Saccharomyces cerevisiae NIP1 – Eukaryotic translation initiation factor 3 subunit C

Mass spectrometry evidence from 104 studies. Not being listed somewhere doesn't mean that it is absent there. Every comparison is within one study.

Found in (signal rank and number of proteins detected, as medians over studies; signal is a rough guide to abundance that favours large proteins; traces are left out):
cultured cells | #380 of 2900 (90 studies, middle half 270 to 530)
meiotic cells | #480 of 2600 (1 study)
colonies | #620 of 2500 (1 study)

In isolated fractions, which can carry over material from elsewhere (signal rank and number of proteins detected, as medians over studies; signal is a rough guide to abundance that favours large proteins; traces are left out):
cultured cells, carbonate-washed membranes | #51 of 2900 (1 study)
cultured cells, crude membranes | #78 of 3500 (1 study)
cultured cells, ER membranes, Elo3 immunoisolation | #120 of 2100 (1 study)
cultured cells, ribosomes | #130 of 1900 (1 study)
cultured cells, chromatin | #220 of 4300 (2 studies, 200 to 240)
cultured cells, polysome fraction F2 (disomes) | #110 of 920 (1 study)
cultured cells, insoluble fraction | #210 of 3000 (2 studies, 180 to 240)
cultured cells, 78,000 g pellet | #210 of 2800 (1 study)
cultured cells, polysome fraction F3 | #120 of 840 (1 study)
cultured cells, polysome fraction F4 | #120 of 810 (1 study)
cultured cells, monosome fraction F1 | #160 of 1000 (1 study)
cultured cells, heavy polysome fraction F5 | #140 of 680 (1 study)
cultured cells, cytosol | #300 of 2600 (1 study)
cultured cells, 24,000 g pellet | #360 of 3400 (1 study)
cultured cells, soluble fraction | #320 of 2700 (3 studies, 220 to 480)
cultured cells, ER membranes, Rtn1 immunoisolation | #340 of 1600 (1 study)
cultured cells, 1,000 g pellet | #540 of 3900 (1 study)
cultured cells, 12,000 g pellet | #560 of 3600 (1 study)
cultured cells, 3,000 g pellet | #730 of 3900 (1 study)
cultured cells, 6,000 g pellet | #830 of 4000 (1 study)
cultured cells, nucleus | #980 of 3300 (1 study)

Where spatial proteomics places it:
cytosol | yeast cells

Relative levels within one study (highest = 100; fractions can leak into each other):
fractions of cultured cells: carbonate-washed membranes 100, crude membranes 66, ER membranes, Rtn1 immunoisolation 55, whole 47
fractions of cultured cells: 100 kDa filter retentate 100, 30 kDa filter retentate 96, 50 kDa filter retentate 41
fractions of cultured cells: 78,000 g pellet 100, cytosol 70, 24,000 g pellet 46, 1,000 g pellet 42, down to 6,000 g pellet 23

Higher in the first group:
12 °C vs 30 °C, in Saccharomyces cerevisiae bioethanol strain Ethanol Red grown in anaerobic glucose-limited chemostats: 3.3-fold (n=3)
37 °C vs 23 °C in wild type, in mitochondria isolated from Saccharomyces cerevisiae YPH499 cells: 1.5-fold (n=4)

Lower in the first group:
tunicamycin (4 h) vs untreated, in wild-type Saccharomyces cerevisiae cells grown in SCD medium: 1.6-fold (n=4)
nitrogen limitation (C/N 50) vs carbon limitation, in Saccharomyces cerevisiae chemostat cultures at dilution rate 0.2 per hour: 1.3-fold (n=2)

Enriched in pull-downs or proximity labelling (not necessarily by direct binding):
Dhh1-TAP pull-down vs total extract, in TAP-tag purifications from Saccharomyces cerevisiae cells vs total protein extract of Saccharomyces cerevisiae cells: 3.7-fold (n=3)
Taf2-Flag pull-down vs untagged strain, in anti-FLAG pull-downs from Saccharomyces cerevisiae cells: 3.6-fold (n=3)
GFP-Atg11 pull-down vs GFP alone, in anti-GFP pull-downs from phosphate-starved Saccharomyces cerevisiae cells: 86-fold (n=4)
V5-Pdr3 pull-down vs untagged control, both under import stress, in anti-V5 pull-downs of V5-Pdr3 from W303 yeast cells vs anti-V5 pull-downs from W303 yeast cells (no V5 tag control): 2.9-fold (n=2)

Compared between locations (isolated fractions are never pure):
pellet vs supernatant fraction, unstressed, in high-speed sedimentation fractions of cross-linked lysate of Saccharomyces cerevisiae cells expressing Myc-tagged Tpk3: 1.7-fold lower (n=3)

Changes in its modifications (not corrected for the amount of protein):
S103 phosphorylation (P32497): 8 days of starvation vs exponential growth, both untreated, in Saccharomyces cerevisiae cells grown in SD medium: quantified only in day 8 untreated (n=3)
S103 phosphorylation (P32497): starvation vs exponential growth, in Saccharomyces cerevisiae BY4741 cells: 2-fold lower (n=2)
S809 phosphorylation (P32497): rim15 deletion vs wild type, both treated with rapamycin for 1 h, in Saccharomyces cerevisiae cells grown in synthetic dextrose complete medium: 5.7-fold higher (n=3)
S98 phosphorylation (P32497): starvation vs exponential growth, in Saccharomyces cerevisiae BY4741 cells: 7.2-fold lower (n=2)